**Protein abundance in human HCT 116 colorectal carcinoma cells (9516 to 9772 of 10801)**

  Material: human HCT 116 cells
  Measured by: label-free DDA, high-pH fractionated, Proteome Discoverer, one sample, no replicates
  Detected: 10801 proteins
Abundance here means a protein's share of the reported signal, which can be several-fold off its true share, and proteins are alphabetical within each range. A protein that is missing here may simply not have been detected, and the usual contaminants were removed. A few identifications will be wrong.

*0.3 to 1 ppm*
gene name,accession
ABCA7,Q8IZY2
ABHD3,Q8WU67
ACSL6,Q9UKU0
ADAMTSL4,Q6UY14
ADCK1,Q86TW2
ADGRE2,Q9UHX3
ADGRV1,Q8WXG9
ADM,P35318
ALG12,Q9BV10
ALG14,Q96F25
ALS2CL,Q60I27
ANKRD34A,Q69YU3
ANO9,A1A5B4
ANXA9,O76027
APBA2,Q99767
APCDD1,Q8J025
APOBEC3G,Q9HC16
ARHGAP24,Q8N264
ARL4C,P56559
ARMCX1,Q9P291
ASPHD2,Q6ICH7
ATP1B2,P14415
ATP6V0A4,Q9HBG4
AUTS2,Q8WXX7
AXIN2,Q9Y2T1
BMERB1,Q96MC5
BNIP3L,O60238
BTBD3,Q9Y2F9
C19orf12,Q9NSK7
C2orf42,Q9NWW7
C6orf136,Q5SQH8
CA12,O43570
CA5B,Q9Y2D0
CACNB2,Q08289
CACNB3,P54284
CCNF,P41002
CCNG1,P51959
CCNQ,Q8N1B3
CD302,Q8IX05
CD99,P14209
CDO1,Q16878
CERS1,P27544
CHST11,Q9NPF2
COL15A1,P39059
COL9A2,Q14055
CREB3L4,Q8TEY5
CRPPA,A4D126
CSGALNACT1,Q8TDX6
CT45A10,P0DMU9
CTAG2,O75638
CTDSPL,O15194
CTSF,Q9UBX1
DCBLD1,Q8N8Z6
DCUN1D2,Q6PH85
DDIT3,P35638
DEDD,O75618
DHX58,Q96C10
DIPK1A,Q5T7M9
DISP2,A7MBM2
DLK1,P80370
DUS4L,O95620
DUSP7,Q16829
EAF2,Q96CJ1
EBF1,Q9UH73
EGLN2,Q96KS0
ELAPOR2,A8MWY0
EMILIN1,Q9Y6C2
EMILIN3,Q9NT22
ENKD1,Q9H0I2
EPM2A,O95278
ERFE,Q4G0M1
EYA4,O95677
FAM222B,Q8WU58
FAM50B,Q9Y247
FBXL7,Q9UJT9
FBXO34,Q9NWN3
FBXW7,Q969H0
FGF5,P12034
FGGY,Q96C11
FITM2,Q8N6M3
FLT4,P35916
FOXN3,O00409
FZD3,Q9NPG1
GBA3,Q9H227
GPRASP2,Q96D09
GRB14,Q14449
GTDC1,Q4AE62
HMBOX1,Q6NT76
HNF1A,P20823
HNF1B,P35680
HOXA13,P31271
HOXD4,P09016
HSP90AB4P,Q58FF6
IFNAR1,P17181
IGSF9,Q9P2J2
IKZF2,Q9UKS7
IRF8,Q02556
ITGA8,P53708
ITGB7,P26010
ITPRIPL1,Q6GPH6
KLHDC8B,Q8IXV7
KLHL18,O94889
KLK8,O60259
KMT2E,Q8IZD2
KREMEN2,Q8NCW0
L3MBTL4,Q8NA19
LACC1,Q8IV20
LAPTM4B,Q86VI4
LHFPL2,Q6ZUX7
LIN7A,O14910
LIPG,Q9Y5X9
LRMDA,Q9H2I8
LYSMD1,Q96S90
MAGEA2,P43356
MAML2,Q8IZL2
MDM2,Q00987
METTL22,Q9BUU2
MFSD8,Q8NHS3
MIPOL1,Q8TD10
MLH3,Q9UHC1
MNS1,Q8NEH6
MOXD1,Q6UVY6
MPND,Q8N594
MSH5,O43196
MT-ND1,P03886
MTHFD2L,Q9H903
MYO7B,Q6PIF6
NAA11,Q9BSU3
NAPEPLD,Q6IQ20
NCALD,P61601
NEK2,P51955
NEMP2,A6NFY4
NOL4L,Q96MY1
NR5A2,O00482
NTN1,O95631
NUAK1,O60285
OAS1,P00973
OAZ1,P54368
P2RX4,Q99571
PAQR7,Q86WK9
PARD3B,Q8TEW8
PARP3,Q9Y6F1
PAX9,P55771
PCDH18,Q9HCL0
PCDHB3,Q9Y5E6
PCK1,P35558
PCLO,Q9Y6V0
PCMTD1,Q96MG8
PCSK2,P16519
PDE10A,Q9Y233
PDGFRB,P09619
PITX1,P78337
PKNOX2,Q96KN3
PLA2G2A,P14555
PLAGL2,Q9UPG8
PLEKHB1,Q9UF11
PLEKHH1,Q9ULM0
PLXDC2,Q6UX71
PNMA2,Q9UL42
PNMA3,Q9UL41
POMT2,Q9UKY4
PPP2R3B,Q9Y5P8
PRADC1,Q9BSG0
PRSS22,Q9GZN4
PTCH1,Q13635
RAB39B,Q96DA2
RARG,P13631
RASSF10,A6NK89
RASSF4,Q9H2L5
RILP,Q96NA2
RNF24,Q9Y225
RRAGD,Q9NQL2
RTN4RL2,Q86UN3
RWDD3,Q9Y3V2
S100A1,P23297
SAMD9L,Q8IVG5
SANBR,Q6NSI8
SEC61A2,Q9H9S3
SEPTIN4,O43236
SERPINF1,P36955
SGSM1,Q2NKQ1
SGSM2,O43147
SH2B3,Q9UQQ2
SHOX2,O60902
SKAP2,O75563
SLC15A2,Q16348
SLC25A23,Q9BV35
SLC25A30,Q5SVS4
SLC38A3,Q99624
SLC45A4,Q5BKX6
SLC6A11,P48066
SLC9A8,Q9Y2E8
SMAD6,O43541
SMIM1,B2RUZ4
SMOC1,Q9H4F8
SNAPC5,O75971
SOWAHA,Q2M3V2
SPIRE2,Q8WWL2
SRRD,Q9UH36
STC2,O76061
STON1,Q9Y6Q2
STX19,Q8N4C7
SULT1C4,O75897
SVBP,Q8N300
SYNPO,Q8N3V7
TBRG1,Q3YBR2
TBX2,Q13207
TEX9,Q8N6V9
TIMP3,P35625
TMCC2,O75069
TMEM132E,Q6IEE7
TMEM143,Q96AN5
TMEM147,Q9BVK8
TMEM163,Q8TC26
TMEM260,Q9NX78
TMTC2,Q8N394
TRIM22,Q8IYM9
TRIM34,Q9BYJ4
TRIM35,Q9UPQ4
TRIM6,Q9C030
TSC22D3,Q99576
TSPAN10,Q9H1Z9
TTN,Q8WZ42
TUSC1,Q2TAM9
TXNDC16,Q9P2K2
UGT2B17,O75795
UNKL,Q9H9P5
UPK3BL2,E5RIL1
USB1,Q9BQ65
ZBTB45,Q96K62
ZC4H2,Q9NQZ6
ZCCHC24,Q8N2G6
ZDHHC16,Q969W1
ZNF100,Q8IYN0
ZNF12,P17014
ZNF165,P49910
ZNF224,Q9NZL3
ZNF236,Q9UL36
ZNF256,Q9Y2P7
ZNF302,Q9NR11
ZNF331,Q9NQX6
ZNF33A,Q06730
ZNF367,Q7RTV3
ZNF436,Q9C0F3
ZNF480,Q8WV37
ZNF536,O15090
ZNF568,Q3ZCX4
ZNF57,Q68EA5
ZNF594,Q96JF6
ZNF595,Q8IYB9
ZNF607,Q96SK3
ZNF625,Q96I27
ZNF70,Q9UC06
ZNF761,Q86XN6
ZNF780A,O75290
ZNF92,Q03936
ZSWIM3,Q96MP5